== Human right ventricular myocardium in heart failure with right ventricular dysfunction versus non-failing donor hearts (rows 1–125 of 250) ==

Right ventricular muscle was taken at heart transplantation from men with advanced heart failure with reduced ejection fraction and severely impaired right ventricular function. It was compared with right ventricles of donor hearts without heart failure that were not used for transplantation. Extracellular matrix proteins from such tissue were followed up as candidate blood markers of right ventricular dysfunction.

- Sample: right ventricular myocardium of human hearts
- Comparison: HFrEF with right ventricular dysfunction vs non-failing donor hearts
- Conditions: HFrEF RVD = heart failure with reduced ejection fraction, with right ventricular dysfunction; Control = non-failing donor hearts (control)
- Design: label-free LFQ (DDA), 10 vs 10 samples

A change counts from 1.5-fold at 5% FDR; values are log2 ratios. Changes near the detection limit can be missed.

Of 2773 proteins compared, 147 were higher and 103 lower in “HFrEF RVD” than in “Control”.

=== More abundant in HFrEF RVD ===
- MYH11 [P35749]; +8.0, q=9e-07
- POSTN [Q15063]; +4.3, q=0.0001
- ABAT [P80404]; +2.8, q=0.002
- APOA4 [P06727]; +2.7, q=0.0005
- PLG [P00747]; +2.6, q=0.0002
- CA3 [P07451]; +2.4, q=0.0008
- MFAP4 [P55083]; +2.3, q=8e-05
- ACTA1 [P68133]; +2.1, q=0.001
- MYL9 [P24844]; +2.1, q=0.001
- MYOF [Q9NZM1]; +2.0, q=0.0005
- TUBB6 [Q9BUF5]; +2.0, q=0.0002
- ANKRD1 [Q15327]; +2.0, q=0.0001
- CNN1 [P51911]; +2.0, q=0.01
- MYH9 [P35579]; +1.8, q=0.0004
- OGDHL [Q9ULD0]; +1.8, q=0.01
- TUBB8 [Q3ZCM7]; +1.8, q=0.0008
- HSPA2 [P54652]; +1.7, q=0.003
- NT5C2 [P49902]; +1.7, q=0.004
- BANF1 [O75531]; +1.7, q=0.02
- TUBA4A [P68366]; +1.7, q=0.0003
- INPP4B [O15327]; +1.7, q=0.0001
- FHL1 [Q13642]; +1.7, q=0.0001
- LPL [P06858]; +1.6, q=0.01
- CAMK2B [Q13554]; +1.6, q=0.001
- TUBB [P07437]; +1.5, q=0.0001
- FLNC [Q14315]; +1.5, q=0.0003
- IGKV3D-15 [A0A087WSY6]; +1.5, q=0.04
- THBS4 [P35443]; +1.5, q=0.04
- SERPINA4 [P29622]; +1.4, q=0.02
- ARHGAP1 [Q07960]; +1.4, q=0.0001
- TUBA1A [Q71U36]; +1.4, q=2e-05
- PDLIM3 [Q53GG5]; +1.4, q=0.001
- DNAJA4 [Q8WW22]; +1.4, q=0.0003
- TUBA1B [P68363]; +1.4, q=0.003
- MYL6 [P60660]; +1.3, q=8e-05
- GSN [P06396]; +1.3, q=0.0006
- MFGE8 [Q08431]; +1.3, q=0.0002
- DMPK [Q09013]; +1.3, q=0.04
- COX6A1 [P12074]; +1.3, q=0.02
- APOB [P04114]; +1.3, q=0.04
- TUBB4A [P04350]; +1.2, q=0.007
- DDAH1 [O94760]; +1.2, q=0.002
- TUBB4B [P68371]; +1.2, q=0.0002
- GFM2 [Q969S9]; +1.2, q=0.0002
- PDLIM1 [O00151]; +1.2, q=0.0004
- BGN [P21810]; +1.2, q=0.04
- DES [P17661]; +1.2, q=0.02
- CSRP3 [P50461]; +1.2, q=0.001
- PGLYRP2 [Q96PD5]; +1.2, q=0.003
- VCL [P18206]; +1.2, q=7e-05
- MEMO1 [Q9Y316]; +1.1, q=0.001
- VIM [P08670]; +1.1, q=0.02
- CHMP4B [Q9H444]; +1.1, q=0.0001
- HSPB6 [O14558]; +1.1, q=0.001
- SERPINB6 [P35237]; +1.1, q=0.04
- HSPB3 [Q12988]; +1.1, q=0.004
- CRYAB [P02511]; +1.1, q=0.02
- UCHL1 [P09936]; +1.1, q=0.03
- CLTB [P09497]; +1.1, q=0.03
- OGN [P20774]; +1.1, q=0.007
- AKT1 [P31749]; +1.1, q=9e-05
- NIPSNAP1 [Q9BPW8]; +1.1, q=0.001

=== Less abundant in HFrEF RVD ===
- HMGCS2 [P54868]; -6.0, q=0.003
- CRP [P02741]; -4.0, q=0.0003
- ART3 [Q13508]; -3.0, q=0.003
- PDK4 [Q16654]; -1.9, q=0.002
- LAMA2 [P24043]; -1.7, q=2e-05
- RFK [Q969G6]; -1.6, q=0.02
- PLTP [P55058]; -1.6, q=0.02
- MYL7 [Q01449]; -1.6, q=0.04
- SELENBP1 [Q13228]; -1.5, q=4e-06
- AAMDC [Q9H7C9]; -1.4, q=0.002
- LAMB1 [P07942]; -1.4, q=7e-05
- TP53I3 [Q53FA7]; -1.4, q=0.005
- BCO2 [Q9BYV7]; -1.3, q=0.005
- LAMC1 [P11047]; -1.3, q=3e-05
- PYGM [P11217]; -1.2, q=0.0001
- LBP [P18428]; -1.2, q=0.01
- MYOZ2 [Q9NPC6]; -1.2, q=0.002
- GNAO1 [P09471]; -1.2, q=0.002
- ADSS1 [Q8N142]; -1.2, q=4e-05
- PGAM2 [P15259]; -1.1, q=8e-05
- GALK1 [P51570]; -1.1, q=0.0007
- CKM [P06732]; -1.1, q=2e-06
- MYOM2 [P54296]; -1.1, q=0.01
- LRG1 [P02750]; -1.1, q=0.02
- NID1 [P14543]; -1.1, q=0.001
- LMNB1 [P20700]; -1.1, q=0.02
- GPT [P24298]; -1.0, q=0.0002
- CD14 [P08571]; -1.0, q=0.005
- PTER [Q96BW5]; -1.0, q=0.0002
- ACSS3 [Q9H6R3]; -1.0, q=0.0001
- CD163 [Q86VB7]; -1.0, q=0.04
- MRC1 [P22897]; -1.0, q=0.01
- LGALS3BP [Q08380]; -1.0, q=0.001
- ECHDC2 [Q86YB7]; -1.0, q=0.01
- KLHL31 [Q9H511]; -1.0, q=0.03
- SERPINA3 [P01011]; -1.0, q=0.01
- LGALS1 [P09382]; -1.0, q=0.0004
- PTGDS [P41222]; -0.9, q=0.002
- GNS [P15586]; -0.9, q=0.05
- SIAE [Q9HAT2]; -0.9, q=0.001
- ATP1A1 [P05023]; -0.9, q=6e-06
- RTN2 [O75298]; -0.9, q=0.01
- SNTA1 [Q13424]; -0.9, q=0.002
- RALA [P11233]; -0.9, q=0.001
- ATP2A2 [P16615]; -0.9, q=2e-05
- MYOM1 [P52179]; -0.9, q=0.0003
- NUDT4/NUDT4B/NUDT11/… [Q9NZJ9]; -0.8, q=0.002
- HADHA [P40939]; -0.8, q=0.001
- GJA1 [P17302]; -0.8, q=0.03
- CTSD [P07339]; -0.8, q=0.0001
- TPP1 [O14773]; -0.8, q=0.0007
- HADHB [P55084]; -0.8, q=0.0005
- CDH13 [P55290]; -0.8, q=0.005
- NAMPT [P43490]; -0.8, q=0.007
- FKBP5 [Q13451]; -0.8, q=0.009
- SGCB [Q16585]; -0.8, q=0.01
- CTSC [P53634]; -0.8, q=0.04
- SRL [Q86TD4]; -0.8, q=0.002
- ADH1B [P00325]; -0.8, q=0.05
- ATP1A3 [P13637]; -0.7, q=0.0001
- NT5DC1 [Q5TFE4]; -0.7, q=0.01

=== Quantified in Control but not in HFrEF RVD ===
- SAA2 [P0DJI9]; 10/10 replicates
- LDAF1 [Q96B96]; 8/10 replicates

The strongest rises in failing right ventricles are smooth-muscle myosin MYH11 and periostin (19-fold), joined by the matrix proteins MFAP4 and thrombospondin-4, myoferlin and smooth-muscle calponin, a picture of fibrotic remodelling. Sarcomeric and energy proteins such as creatine kinase M-type, myomesin-2 and myozenin-2 are lower. HMGCS2 (64-fold) and C-reactive protein are higher in donor tissue, probably because of the ketogenic and inflammatory state of brain-dead donors.